Title: CoA 20:4

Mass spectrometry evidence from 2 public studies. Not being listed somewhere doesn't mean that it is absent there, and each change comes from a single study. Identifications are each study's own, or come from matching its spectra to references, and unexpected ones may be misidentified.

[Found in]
cerebral cortex (Mus musculus): 1 study
liver (Mus musculus): 1 study
heart (Rattus norvegicus): 1 study
liver (Rattus norvegicus): 1 study